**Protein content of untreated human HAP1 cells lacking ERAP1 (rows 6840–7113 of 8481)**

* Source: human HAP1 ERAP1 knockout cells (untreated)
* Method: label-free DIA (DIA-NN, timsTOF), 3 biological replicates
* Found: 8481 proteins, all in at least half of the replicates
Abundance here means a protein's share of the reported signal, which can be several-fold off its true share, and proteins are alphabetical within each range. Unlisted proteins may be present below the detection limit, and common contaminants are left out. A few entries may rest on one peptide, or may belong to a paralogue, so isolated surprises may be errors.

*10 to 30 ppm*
* AASDH (Beta-alanine-activating enzyme)
* ABHD17A (Alpha/beta hydrolase domain-containing protein 17A)
* ABHD18 (Protein ABHD18)
* ABHD6 (Monoacylglycerol lipase ABHD6)
* ACOX3 (Peroxisomal acyl-coenzyme A oxidase 3)
* ADAP1 (Arf-GAP with dual PH domain-containing protein 1)
* AFF1 (AF4/FMR2 family member 1)
* AGO3 (Protein argonaute-3)
* AHDC1 (Transcription factor Gibbin)
* AMBRA1 (Activating molecule in BECN1-regulated autophagy protein 1)
* AMMECR1L (AMMECR1-like protein)
* AMN1 (Protein AMN1 homolog)
* ANGEL1 (Protein angel homolog 1)
* ANK2 (Ankyrin-2)
* ANKRD49 (Ankyrin repeat domain-containing protein 49)
* AP5Z1 (AP-5 complex subunit zeta-1)
* APBB2 (Amyloid beta precursor protein binding family B member 2)
* APEX2 (DNA-(apurinic or apyrimidinic site) endonuclease 2)
* ARG1 (Arginase-1)
* ARHGAP32 (Rho GTPase-activating protein 32)
* ARL6IP1 (ADP-ribosylation factor-like protein 6-interacting protein 1)
* ASF1A (Histone chaperone ASF1A)
* ASTE1 (Single-strand DNA endonuclease ASTE1)
* BCL2L2 (Bcl-2-like protein 2)
* BLTP1 (Bridge-like lipid transfer protein family member 1)
* BMP2K (BMP-2-inducible protein kinase)
* BRCA2 (Breast cancer type 2 susceptibility protein)
* BSDC1 (BSD domain-containing protein 1)
* CADM1 (Cell adhesion molecule 1)
* CAPN15 (Calpain-15)
* CASP8AP2 (CASP8-associated protein 2)
* CCDC117 (Coiled-coil domain-containing protein 117)
* CCDC77 (Coiled-coil domain-containing protein 77)
* CD58 (Lymphocyte function-associated antigen 3)
* CENPQ (Centromere protein Q)
* CEP104 (Centrosomal protein of 104 kDa)
* CEP68 (Centrosomal protein of 68 kDa)
* CHTF8 (Chromosome transmission fidelity protein 8 homolog)
* CIB1 (Calcium and integrin-binding protein 1)
* CLDND1 (Claudin domain-containing protein 1)
* CLK4 (Dual specificity protein kinase CLK4)
* CLN3 (Battenin)
* CMTM6 (CKLF-like MARVEL transmembrane domain-containing protein 6)
* COL6A2 (Collagen alpha-2(VI) chain)
* COQ4 (Ubiquinone biosynthesis protein COQ4 homolog, mitochondrial)
* COX6A1 (Cytochrome c oxidase subunit 6A1, mitochondrial)
* CPAP (Centrosomal P4.1-associated protein)
* CPXM1 (Probable carboxypeptidase X1)
* CRADD (Death domain-containing protein CRADD)
* CRAMP1 (Protein cramped-like)
* CTNNBIP1 (Beta-catenin-interacting protein 1)
* CXCL16 (C-X-C motif chemokine 16)
* CYB561D2 (Transmembrane reductase CYB561D2)
* CYHR1 (Cysteine and histidine-rich protein 1)
* DACH2 (Dachshund homolog 2)
* DCAF12 (DDB1- and CUL4-associated factor 12)
* DCAF16 (DDB1- and CUL4-associated factor 16)
* DDX60 (Probable ATP-dependent RNA helicase DDX60)
* DEAF1 (Deformed epidermal autoregulatory factor 1 homolog)
* DEPDC1B (DEP domain-containing protein 1B)
* DESI2 (Deubiquitinase DESI2)
* DGKQ (Diacylglycerol kinase theta)
* DLG5 (Disks large homolog 5)
* DNAJB14 (DnaJ homolog subfamily B member 14)
* DOC2A (Double C2-like domain-containing protein alpha)
* DOLPP1 (Dolichyldiphosphatase 1)
* DTWD2 (tRNA-uridine aminocarboxypropyltransferase 2)
* DYNC2I1 (Cytoplasmic dynein 2 intermediate chain 1)
* E2F6 (Transcription factor E2F6)
* EEF1AKMT4-ECE2 (EEF1AKMT4-ECE2 readthrough transcript protein)
* EIF2AK3 (Eukaryotic translation initiation factor 2-alpha kinase 3)
* EIF4EBP2 (Eukaryotic translation initiation factor 4E-binding protein 2)
* EME1 (Structure-specific endonuclease subunit EME1)
* EPC1 (Enhancer of polycomb homolog 1)
* EPC2 (Enhancer of polycomb homolog 2)
* EVL (Ena/VASP-like protein)
* FAM204A (Protein FAM204A)
* FAM219B (Protein FAM219B)
* FAM89B (Leucine repeat adapter protein 25)
* FANCM (Fanconi anemia group M protein)
* FBXL4 (F-box/LRR-repeat protein 4)
* FBXO28 (F-box only protein 28)
* FDX2 (Ferredoxin-2, mitochondrial)
* FEZ1 (Fasciculation and elongation protein zeta-1)
* FGFR2 (Fibroblast growth factor receptor 2)
* FHIP1B (FHF complex subunit HOOK-interacting protein 1B)
* FHIP2B (FHF complex subunit HOOK-interacting protein 2B)
* FLT4 (Vascular endothelial growth factor receptor 3)
* FMNL3 (Formin-like protein 3)
* FNDC3B (Fibronectin type III domain-containing protein 3B)
* FOXN3 (Forkhead box protein N3)
* GDPGP1 (GDP-D-glucose phosphorylase 1)
* GLUD2 (Glutamate dehydrogenase 2, mitochondrial)
* GNG10 (Guanine nucleotide-binding protein G(I)/G(S)/G(O) subunit gamma-10)
* GPN2 (GPN-loop GTPase 2)
* GPSM2 (G-protein-signaling modulator 2)
* GRAMD4 (GRAM domain-containing protein 4)
* GTF2A1 (Transcription initiation factor IIA subunit 1)
* GTF2H5 (General transcription factor IIH subunit 5)
* GUCY1B1 (Guanylate cyclase soluble subunit beta-1)
* H2BC11 (Histone H2B type 1-J)
* HCFC2 (Host cell factor 2)
* HEG1 (Protein HEG homolog 1)
* HELZ2 (3'-5' exoribonuclease HELZ2)
* HOXD13 (Homeobox protein Hox-D13)
* HPS4 (BLOC-3 complex member HPS4)
* IRF7 (Interferon regulatory factor 7)
* ITFG2 (KICSTOR complex protein ITFG2)
* ITGB3BP (Centromere protein R)
* JADE2 (E3 ubiquitin-protein ligase Jade-2)
* JMJD7 (Bifunctional peptidase and (3S)-lysyl hydroxylase JMJD7)
* KBTBD4 (Kelch repeat and BTB domain-containing protein 4)
* KCNJ1 (ATP-sensitive inward rectifier potassium channel 1)
* KDELR3 (ER lumen protein-retaining receptor 3)
* KIZ (Centrosomal protein kizuna)
* KLF5 (Krueppel-like factor 5)
* KLHL25 (Kelch-like protein 25)
* KLHL26 (Kelch-like protein 26)
* LARP1B (La-related protein 1B)
* LIMK1 (LIM domain kinase 1)
* LMBRD2 (G-protein coupled receptor-associated protein LMBRD2)
* LRFN3 (Leucine-rich repeat and fibronectin type-III domain-containing protein 3)
* LRRC14 (Leucine-rich repeat-containing protein 14)
* LYRM2 (LYR motif-containing protein 2)
* LZTS2 (Leucine zipper putative tumor suppressor 2)
* MAFF (Transcription factor MafF)
* MAFG (Transcription factor MafG)
* MAGI3 (Membrane-associated guanylate kinase, WW and PDZ domain-containing protein 3)
* MAP3K3 (Mitogen-activated protein kinase kinase kinase 3)
* MARCHF7 (E3 ubiquitin-protein ligase MARCHF7)
* MCM8 (DNA helicase MCM8)
* MCPH1 (Microcephalin)
* MDM4 (Protein Mdm4)
* MERTK (Tyrosine-protein kinase Mer)
* METTL18 (Histidine protein methyltransferase 1 homolog)
* METTL8 (tRNA N(3)-cytidine methyltransferase METTL8, mitochondrial)
* MICAL2 ([F-actin]-monooxygenase MICAL2)
* MKNK2 (MAP kinase-interacting serine/threonine-protein kinase 2)
* MKS1 (Tectonic-like complex member MKS1)
* MND1 (Meiotic nuclear division protein 1 homolog)
* MON1B (Vacuolar fusion protein MON1 homolog B)
* MRPL42 (Large ribosomal subunit protein mL42)
* MT-CO1 (Cytochrome c oxidase subunit 1)
* MTERF4 (Transcription termination factor 4, mitochondrial)
* MTSS2 (Protein MTSS 2)
* MTUS1 (Microtubule-associated tumor suppressor 1)
* MYORG (Myogenesis-regulating glycosidase)
* NAA38 (N-alpha-acetyltransferase 38, NatC auxiliary subunit)
* NAALAD2 (N-acetylated-alpha-linked acidic dipeptidase 2)
* NCOA7 (Nuclear receptor coactivator 7)
* NDUFA3 (NADH dehydrogenase [ubiquinone] 1 alpha subcomplex subunit 3)
* NECTIN3 (Nectin-3)
* NLRP2 (NACHT, LRR and PYD domains-containing protein 2)
* NMI (N-myc-interactor)
* NOL3 (Nucleolar protein 3)
* NOL4L (Nucleolar protein 4-like)
* NPHP3 (Nephrocystin-3)
* NSUN7 (Putative methyltransferase NSUN7)
* NUDT18 (8-oxo-dGDP phosphatase NUDT18)
* OSTM1 (Osteopetrosis-associated transmembrane protein 1)
* P2RX4 (P2X purinoceptor 4)
* PABPC4L (Polyadenylate-binding protein 4-like)
* PAFAH2 (Platelet-activating factor acetylhydrolase 2, cytoplasmic)
* PARP10 (Protein mono-ADP-ribosyltransferase PARP10)
* PCBP4 (Poly(rC)-binding protein 4)
* PDE4DIP (Myomegalin)
* PHACTR2 (Phosphatase and actin regulator 2)
* PITPNC1 (Cytoplasmic phosphatidylinositol transfer protein 1)
* PITPNM1 (Membrane-associated phosphatidylinositol transfer protein 1)
* PLTP (Phospholipid transfer protein)
* PLXNA3 (Plexin-A3)
* POC1A (POC1 centriolar protein homolog A)
* POC1B (POC1 centriolar protein homolog B)
* POMT1 (Protein O-mannosyl-transferase 1)
* PPIP5K1 (Inositol hexakisphosphate and diphosphoinositol-pentakisphosphate kinase 1)
* PPP1R13L (RelA-associated inhibitor)
* PPP1R21 (Protein phosphatase 1 regulatory subunit 21)
* PPP2R3A (Serine/threonine-protein phosphatase 2A regulatory subunit B'' subunit alpha)
* PPP2R5B (Serine/threonine-protein phosphatase 2A 56 kDa regulatory subunit beta isoform)
* PRPF18 (Pre-mRNA-splicing factor 18)
* PRPF40B (Pre-mRNA-processing factor 40 homolog B)
* PRR14 (Proline-rich protein 14)
* PSD3 (PH and SEC7 domain-containing protein 3)
* PTP4A2 (Protein tyrosine phosphatase type IVA 2)
* PTPRK (Receptor-type tyrosine-protein phosphatase kappa)
* RAB30 (Ras-related protein Rab-30)
* RAB39A (Ras-related protein Rab-39A)
* RAB40C (Ras-related protein Rab-40C)
* RAP2A (Ras-related protein Rap-2a)
* RAVER2 (Ribonucleoprotein PTB-binding 2)
* RBCK1 (RanBP-type and C3HC4-type zinc finger-containing protein 1)
* RBL1 (Retinoblastoma-like protein 1)
* RENBP (N-acylglucosamine 2-epimerase)
* RETREG2 (Reticulophagy regulator 2)
* RFX5 (DNA-binding protein RFX5)
* RGPD5 (RANBP2-like and GRIP domain-containing protein 5/6)
* RHOC (Rho-related GTP-binding protein RhoC)
* RINT1 (RAD50-interacting protein 1)
* RNASEL (2-5A-dependent ribonuclease)
* RNF130 (E3 ubiquitin-protein ligase RNF130)
* RNF168 (E3 ubiquitin-protein ligase RNF168)
* RPP14 (Ribonuclease P protein subunit p14)
* RPP40 (Ribonuclease P protein subunit p40)
* SALL1 (Sal-like protein 1)
* SAT2 (Thialysine N-epsilon-acetyltransferase)
* SEC11C (Signal peptidase complex catalytic subunit SEC11C)
* SETD1B (Histone-lysine N-methyltransferase SETD1B)
* SGK3 (Serine/threonine-protein kinase Sgk3)
* SGSM3 (Small G protein signaling modulator 3)
* SIKE1 (Suppressor of IKBKE 1)
* SIX3 (Homeobox protein SIX3)
* SIX4 (Homeobox protein SIX4)
* SLC10A4 (Sodium/bile acid cotransporter 4)
* SLC15A4 (Solute carrier family 15 member 4)
* SLC23A2 (Solute carrier family 23 member 2)
* SLC25A46 (Mitochondrial outer membrane protein SLC25A46)
* SLC25A52/SLC25A51 (Mitochondrial nicotinamide adenine dinucleotide transporter SLC25A52)
* SLC2A4RG (SLC2A4 regulator)
* SLC30A6 (Zinc transporter 6)
* SLC35B4 (Nucleotide sugar transporter SLC35B4)
* SNAPC3 (snRNA-activating protein complex subunit 3)
* SRSF8 (Serine/arginine-rich splicing factor 8)
* ST6GAL1 (Beta-galactoside alpha-2,6-sialyltransferase 1)
* STAT6 (Signal transducer and activator of transcription 6)
* STRADA (STE20-related kinase adapter protein alpha)
* SYNJ2 (Synaptojanin-2)
* TACC2 (Transforming acidic coiled-coil-containing protein 2)
* TADA2B (Transcriptional adapter 2-beta)
* TBC1D7 (TBC1 domain family member 7)
* TCF7L1 (Transcription factor 7-like 1)
* TDG (G/T mismatch-specific thymine DNA glycosylase)
* TESC (Calcineurin B homologous protein 3)
* TFPT (TCF3 fusion partner)
* TGFB1I1 (Transforming growth factor beta-1-induced transcript 1 protein)
* THEMIS2 (Protein THEMIS2)
* THUMPD2 (U6 snRNA (guanine-N(2))-methyltransferase THUMPD2)
* TIGD2 (Tigger transposable element-derived protein 2)
* TINF2 (TERF1-interacting nuclear factor 2)
* TMCC3 (Transmembrane and coiled-coil domain protein 3)
* TMEM102 (Transmembrane protein 102)
* TMEM245 (Transmembrane protein 245)
* TMEM248 (Transmembrane protein 248)
* TMEM59 (Transmembrane protein 59)
* TMEM63A (Mechanosensitive cation channel TMEM63A)
* TOP1MT (DNA topoisomerase I, mitochondrial)
* TRAPPC6A (Trafficking protein particle complex subunit 6A)
* TRHDE (Thyrotropin-releasing hormone-degrading ectoenzyme)
* TRNAU1AP (tRNA selenocysteine 1-associated protein 1)
* TSBP1 (Testis-expressed basic protein 1)
* TTC13 (Tetratricopeptide repeat protein 13)
* TTC9 (Tetratricopeptide repeat protein 9A)
* UBE2D2 (Ubiquitin-conjugating enzyme E2 D2)
* UBE3B (Ubiquitin-protein ligase E3B)
* UCP1 (Mitochondrial brown fat uncoupling protein 1)
* UQCC3 (Ubiquinol-cytochrome-c reductase complex assembly factor 3)
* USP25 (Ubiquitin carboxyl-terminal hydrolase 25)
* USP33 (Ubiquitin carboxyl-terminal hydrolase 33)
* WASHC2C (WASH complex subunit 2C)
* WDR35 (WD repeat-containing protein 35)
* WDTC1 (WD and tetratricopeptide repeats protein 1)
* WNK3 (Serine/threonine-protein kinase WNK3)
* YAE1 (Protein YAE1 homolog)
* YPEL5 (Protein yippee-like 5)
* ZDHHC18 (Palmitoyltransferase ZDHHC18)
* ZDHHC21 (Palmitoyltransferase ZDHHC21)
* ZDHHC4 (Palmitoyltransferase ZDHHC4)
* ZFYVE9 (Zinc finger FYVE domain-containing protein 9)
* ZHX3 (Zinc fingers and homeoboxes protein 3)
* ZMYND11 (Zinc finger MYND domain-containing protein 11)
* ZNF711 (Zinc finger protein 711)
* ZNF777 (Zinc finger protein 777)
* ZRANB1 (Ubiquitin thioesterase ZRANB1)
* ZRSR2 (U2 small nuclear ribonucleoprotein auxiliary factor 35 kDa subunit-related protein 2)
* ZSWIM8 (Zinc finger SWIM domain-containing protein 8)